# Protein abundance in biceps femoris of sedentary male mice sampled at ZT4 [1-403 of 4039]

Biceps femoris, a hamstring muscle of the back of the thigh, was collected from young sedentary male mice at ZT4, during the light phase when mice rest. It forms part of a study comparing muscles of wheel-running and sedentary mice at two times of day.

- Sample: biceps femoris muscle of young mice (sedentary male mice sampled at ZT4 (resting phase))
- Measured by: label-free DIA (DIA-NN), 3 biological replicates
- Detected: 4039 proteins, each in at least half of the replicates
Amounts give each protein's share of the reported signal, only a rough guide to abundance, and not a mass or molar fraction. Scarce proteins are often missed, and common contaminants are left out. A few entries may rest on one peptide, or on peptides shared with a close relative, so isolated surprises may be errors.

| Rank | Gene | Amount (ppm) |
| --- | --- | --- |
| 1 | Acta1 | 81000 |
| 2 | Myh4 | 54000 |
| 3 | Myl1 | 52000 |
| 4 | Ckm | 43000 |
| 5 | Aldoa | 32000 |
| 6 | Atp2a1 | 31000 |
| 7 | Tpm1 | 31000 |
| 8 | Eno3 | 19000 |
| 9 | Tpm2 | 17000 |
| 10 | Mylpf | 17000 |
| 11 | Pygm | 15000 |
| 12 | Ldha | 13000 |
| 13 | Myh7 | 13000 |
| 14 | Pgam2 | 12000 |
| 15 | Tpi1 | 12000 |
| 16 | Tnnt3 | 12000 |
| 17 | Ak1 | 9600 |
| 18 | Alb | 9600 |
| 19 | Tnni2 | 9200 |
| 20 | Pkm | 9200 |
| 21 | Myh2 | 8700 |
| 22 | Q8BPF4 | 8500 |
| 23 | Ca3 | 8300 |
| 24 | Casq1 | 8100 |
| 25 | Pgk1 | 8000 |
| 26 | Mybpc2 | 7700 |
| 27 | Myom2 | 7200 |
| 28 | Actn3 | 7000 |
| 29 | Ldb3 | 6700 |
| 30 | Hbbt1 | 6400 |
| 31 | Gapdh | 5700 |
| 32 | Mdh2 | 5700 |
| 33 | Atp5f1b | 5400 |
| 34 | Slc25a4 | 5300 |
| 35 | Mb | 4800 |
| 36 | Ttn | 4800 |
| 37 | HBB1 | 4600 |
| 38 | Pfkm | 4200 |
| 39 | Pvalb | 4100 |
| 40 | Myh9 | 3800 |
| 41 | Atp5f1a | 3800 |
| 42 | Gpi | 3600 |
| 43 | Myh3 | 3600 |
| 44 | Eef1a2 | 3500 |
| 45 | Srl | 3400 |
| 46 | Neb | 3300 |
| 47 | Myh8 | 3200 |
| 48 | Myh13 | 3200 |
| 49 | Tnnc2 | 2800 |
| 50 | Myom1 | 2800 |
| 51 | Atp2a3 | 2800 |
| 52 | Pgm1 | 2700 |
| 53 | Hist1h2bp | 2500 |
| 54 | H2ac20/Hist2h2aa1 | 2500 |
| 55 | Vdac1 | 2400 |
| 56 | Myh1 | 2300 |
| 57 | Park7 | 2300 |
| 58 | Ckmt2 | 2200 |
| 59 | H2ax | 2200 |
| 60 | Hspa8 | 2000 |
| 61 | Sod1 | 2000 |
| 62 | Acta2 | 2000 |
| 63 | COX2 | 1900 |
| 64 | Gpd1 | 1800 |
| 65 | H4c1 | 1800 |
| 66 | Aco2 | 1600 |
| 67 | Pdlim5 | 1600 |
| 68 | Mdh1 | 1500 |
| 69 | Cox7a1 | 1500 |
| 70 | Q61667 | 1500 |
| 71 | Actb | 1400 |
| 72 | Cs | 1300 |
| 73 | Cycs | 1300 |
| 74 | Ryr1 | 1300 |
| 75 | Yars1 | 1200 |
| 76 | Rtn2 | 1200 |
| 77 | Wdr1 | 1100 |
| 78 | Gstm2 | 1100 |
| 79 | Dcn | 1100 |
| 80 | Atp5po | 1000 |
| 81 | Lgals1 | 1000 |
| 82 | Idh3a | 1000 |
| 83 | Nme1 | 1000 |
| 84 | Ywhae | 980 |
| 85 | Mtatp8 | 980 |
| 86 | Ampd1 | 960 |
| 87 | Myoz1 | 930 |
| 88 | Uqcrc2 | 920 |
| 89 | Eno2 | 910 |
| 90 | H3-5/H3-3a | 910 |
| 91 | Slc25a3 | 880 |
| 92 | Anxa2 | 860 |
| 93 | Vcp | 840 |
| 94 | Hadhb | 840 |
| 95 | Mybph | 820 |
| 96 | Cox4i1 | 820 |
| 97 | Eno1 | 820 |
| 98 | Serpinb6 | 810 |
| 99 | Trdn | 790 |
| 100 | Uqcrfs1 | 790 |
| 101 | Des | 780 |
| 102 | Actn2 | 770 |
| 103 | Bin1 | 760 |
| 104 | Akr1b1 | 750 |
| 105 | Uqcrh | 710 |
| 106 | Klhl41 | 710 |
| 107 | Serpina1e | 690 |
| 108 | Atp5pb | 670 |
| 109 | Col1a1 | 650 |
| 110 | Dlst | 650 |
| 111 | Capg | 640 |
| 112 | Myot | 640 |
| 113 | Etfa | 640 |
| 114 | Dlat | 630 |
| 115 | Hrc | 630 |
| 116 | Nme1nme2 | 630 |
| 117 | Agl | 620 |
| 118 | Sgca | 610 |
| 119 | Cox5a | 610 |
| 120 | Vim | 590 |
| 121 | Pebp1 | 580 |
| 122 | Pacsin3 | 580 |
| 123 | Pdlim7 | 580 |
| 124 | Tubb4a | 570 |
| 125 | Etfb | 570 |
| 126 | Vdac3 | 560 |
| 127 | Ndufa8 | 550 |
| 128 | Fhl1 | 540 |
| 129 | Hspa5 | 540 |
| 130 | Mug1 | 530 |
| 131 | Ahnak | 530 |
| 132 | Prdx2 | 530 |
| 133 | Ndufa10 | 530 |
| 134 | Smyd1 | 530 |
| 135 | Serpina1d | 520 |
| 136 | Gys1 | 520 |
| 137 | Pdha1 | 520 |
| 138 | Uqcrc1 | 510 |
| 139 | Gstp1 | 510 |
| 140 | Cyc1 | 500 |
| 141 | Dld | 490 |
| 142 | Atp5pd | 490 |
| 143 | Tuba4a | 480 |
| 144 | Atp5f1c | 480 |
| 145 | Pzp | 480 |
| 146 | Flnc | 480 |
| 147 | Plec | 470 |
| 148 | Cryab | 470 |
| 149 | Mybpc1 | 460 |
| 150 | Gstm5 | 460 |
| 151 | Myoz3 | 440 |
| 152 | Tuba8 | 440 |
| 153 | Rtn4 | 440 |
| 154 | Ywhah | 430 |
| 155 | Ugp2 | 420 |
| 156 | Ogdh | 420 |
| 157 | Cox5b | 410 |
| 158 | Pdhb | 410 |
| 159 | Fabp3 | 410 |
| 160 | Hspb1 | 410 |
| 161 | Atp5f1d | 410 |
| 162 | Capza2 | 400 |
| 163 | Adss1 | 400 |
| 164 | Dars1 | 390 |
| 165 | Got2 | 390 |
| 166 | Myl3 | 390 |
| 167 | Uqcr10 | 390 |
| 168 | Psmc2 | 380 |
| 169 | Cavin1 | 380 |
| 170 | Dbi | 380 |
| 171 | Acadl | 370 |
| 172 | Gatd3 | 370 |
| 173 | Gapdhrt | 370 |
| 174 | Cox7c | 370 |
| 175 | Sdha | 370 |
| 176 | Ywhag | 370 |
| 177 | Ndufa9 | 370 |
| 178 | Tpt1 | 360 |
| 179 | Nipsnap2 | 360 |
| 180 | Ube2n | 360 |
| 181 | Obscn | 350 |
| 182 | Cox6c | 350 |
| 183 | Prdx3 | 350 |
| 184 | Cox6b1 | 350 |
| 185 | Hsp90ab1 | 350 |
| 186 | Apobec2 | 350 |
| 187 | Tubb6 | 350 |
| 188 | Slc25a12 | 340 |
| 189 | Ndufa13 | 340 |
| 190 | Gstm1 | 330 |
| 191 | Prdx1 | 330 |
| 192 | Dync1h1 | 330 |
| 193 | Lum | 320 |
| 194 | Col6a1 | 320 |
| 195 | Vdac2 | 320 |
| 196 | Hspb6 | 320 |
| 197 | Ahcy | 320 |
| 198 | Fh | 310 |
| 199 | Ppia | 310 |
| 200 | Cbr2 | 310 |
| 201 | Sucla2 | 310 |
| 202 | Atp5mj | 310 |
| 203 | Macrod1 | 300 |
| 204 | Ndrg2 | 300 |
| 205 | Naca | 300 |
| 206 | Cfl2 | 300 |
| 207 | Lars1 | 300 |
| 208 | Eef2 | 300 |
| 209 | Atp5me | 300 |
| 210 | Idh3b | 290 |
| 211 | Tmem38a | 290 |
| 212 | Arhgdia | 290 |
| 213 | Pc | 290 |
| 214 | Col6a3 | 290 |
| 215 | Trim72 | 290 |
| 216 | Coq9 | 280 |
| 217 | Klk1b1 | 280 |
| 218 | Tnxb | 280 |
| 219 | Asrgl1 | 280 |
| 220 | Idh3g | 280 |
| 221 | Capn1 | 280 |
| 222 | Tecr | 280 |
| 223 | Pdlim3 | 280 |
| 224 | Eif5a | 270 |
| 225 | Synpo2 | 270 |
| 226 | Suclg1 | 270 |
| 227 | Gyg1 | 270 |
| 228 | Tf | 270 |
| 229 | Ppp2r1a | 270 |
| 230 | Eci1 | 260 |
| 231 | Anxa6 | 250 |
| 232 | Ndufa6 | 250 |
| 233 | Atp5mg | 250 |
| 234 | Prdx4 | 250 |
| 235 | Hadha | 250 |
| 236 | Hsp90b1 | 250 |
| 237 | Mif | 250 |
| 238 | Mtco2 | 250 |
| 239 | Eef1g | 250 |
| 240 | Ldhb | 250 |
| 241 | Asph | 250 |
| 242 | Tufm | 240 |
| 243 | Acsl1 | 240 |
| 244 | Pdap1 | 240 |
| 245 | Fkbp1a | 230 |
| 246 | Sar1a | 230 |
| 247 | Gpd2 | 230 |
| 248 | Immt | 230 |
| 249 | Ndufa4 | 230 |
| 250 | Atp5pf | 230 |
| 251 | Col1a2 | 220 |
| 252 | Acaa2 | 220 |
| 253 | Flot1 | 220 |
| 254 | Ndufs1 | 210 |
| 255 | Tcap | 210 |
| 256 | Aspn | 210 |
| 257 | Ndufs3 | 210 |
| 258 | Pfn1 | 210 |
| 259 | Ndufb4 | 210 |
| 260 | Atp5f1e | 200 |
| 261 | Capzb | 200 |
| 262 | Akr1b10 | 200 |
| 263 | Atp2a2 | 200 |
| 264 | Got1 | 200 |
| 265 | Ube2l3 | 200 |
| 266 | H1-4 | 200 |
| 267 | Idh2 | 190 |
| 268 | Trap1 | 190 |
| 269 | Hint1 | 190 |
| 270 | Tpm4 | 190 |
| 271 | Acad8 | 190 |
| 272 | Ehbp1l1 | 190 |
| 273 | Sdhb | 190 |
| 274 | Lamb2 | 190 |
| 275 | Tmod4 | 190 |
| 276 | Chchd3 | 190 |
| 277 | Lrrc38 | 180 |
| 278 | Hspd1 | 180 |
| 279 | Ndufv2 | 180 |
| 280 | Sod2 | 180 |
| 281 | Calm1/Calm2/Calm3 | 180 |
| 282 | Arih2 | 180 |
| 283 | Twf2 | 180 |
| 284 | Fabp4 | 180 |
| 285 | Sptan1 | 170 |
| 286 | Myh11 | 170 |
| 287 | Tmod1 | 170 |
| 288 | Phka1 | 170 |
| 289 | Igk | 170 |
| 290 | Alpk3 | 170 |
| 291 | C3 | 170 |
| 292 | Cox7a2 | 170 |
| 293 | Acadvl | 170 |
| 294 | Atox1 | 170 |
| 295 | Cacna2d1 | 170 |
| 296 | Atp1a2 | 160 |
| 297 | Atp5mf | 160 |
| 298 | Crat | 160 |
| 299 | Ndufa12 | 160 |
| 300 | Mmut | 160 |
| 301 | Serpina3k | 160 |
| 302 | Bag6 | 160 |
| 303 | Phkb | 160 |
| 304 | Cisd1 | 160 |
| 305 | Uqcrb | 160 |
| 306 | Sh3bgr | 150 |
| 307 | Ndufs6 | 150 |
| 308 | Prelp | 150 |
| 309 | Mylk2 | 150 |
| 310 | Flnb | 150 |
| 311 | Dhdh | 150 |
| 312 | Afg2a | 150 |
| 313 | Actn1 | 140 |
| 314 | Fkbp3 | 140 |
| 315 | Col4a2 | 140 |
| 316 | Cpt1b | 140 |
| 317 | Nsfl1c | 140 |
| 318 | Vapb | 140 |
| 319 | Acat1 | 140 |
| 320 | Rab10 | 140 |
| 321 | Ndufab1 | 140 |
| 322 | Adsl | 140 |
| 323 | Gmfb | 140 |
| 324 | Ppp1cb | 140 |
| 325 | Cndp2 | 140 |
| 326 | Ndufa2 | 140 |
| 327 | Atp5mk | 140 |
| 328 | Atl2 | 140 |
| 329 | Hadh | 140 |
| 330 | Ca2 | 140 |
| 331 | Usp9x | 140 |
| 332 | Mpc2 | 140 |
| 333 | Ndufs2 | 130 |
| 334 | Anxa11 | 130 |
| 335 | Prdx5 | 130 |
| 336 | H1-0 | 130 |
| 337 | P4hb | 130 |
| 338 | Jph2 | 130 |
| 339 | Tgm2 | 130 |
| 340 | Slk | 130 |
| 341 | Aldoart2 | 130 |
| 342 | Hk2 | 130 |
| 343 | Ndufv1 | 130 |
| 344 | Fbp2 | 130 |
| 345 | Vars1 | 130 |
| 346 | Phkg1 | 120 |
| 347 | Tigar | 120 |
| 348 | Uba1 | 120 |
| 349 | Phb2 | 120 |
| 350 | Camk2a | 120 |
| 351 | Ndufb11 | 120 |
| 352 | Tuba1b | 120 |
| 353 | Adh5 | 120 |
| 354 | Phb1 | 120 |
| 355 | Hspg2 | 120 |
| 356 | Ivd | 120 |
| 357 | Grb2 | 120 |
| 358 | Hspe1 | 120 |
| 359 | Pccb | 110 |
| 360 | Mustn1 | 110 |
| 361 | Hhatl | 110 |
| 362 | Synm | 110 |
| 363 | Uqcrq | 110 |
| 364 | Myl6 | 110 |
| 365 | Prdx6 | 110 |
| 366 | Cct7 | 110 |
| 367 | Ogn | 110 |
| 368 | Cox7b | 110 |
| 369 | Acads | 110 |
| 370 | Col6a2 | 110 |
| 371 | Oxr1 | 110 |
| 372 | Rps6ka3 | 110 |
| 373 | Lap3 | 110 |
| 374 | Apoa1 | 110 |
| 375 | Ppih | 110 |
| 376 | Ehd2 | 110 |
| 377 | Hspa9 | 100 |
| 378 | Mtch2 | 100 |
| 379 | Decr1 | 100 |
| 380 | Acadm | 100 |
| 381 | Stt3a | 100 |
| 382 | Mylk | 100 |
| 383 | Anxa5 | 100 |
| 384 | Ahsg | 100 |
| 385 | Carnmt1 | 100 |
| 386 | Hdhd2 | 100 |
| 387 | Gart | 100 |
| 388 | Sar1b | 100 |
| 389 | Plcl2 | 100 |
| 390 | Ly6c1 | 100 |
| 391 | Tpm3 | 100 |
| 392 | Mbp | 100 |
| 393 | Calr | 100 |
| 394 | Rab6a | 99 |
| 395 | Eloc | 99 |
| 396 | Pecam1 | 98 |
| 397 | Fbn1 | 98 |
| 398 | Cacnb1 | 98 |
| 399 | H1-2 | 98 |
| 400 | Prr33 | 98 |
| 401 | Eif4a1 | 97 |
| 402 | Col14a1 | 96 |
| 403 | Igfn1 | 96 |

Skeletal actin, fast myosin Myh4, myosin light chains and the calcium pump SERCA1 lead the list, with glycolytic enzymes close behind, as expected for a fast muscle. Albumin and haemoglobin reflect blood in the tissue.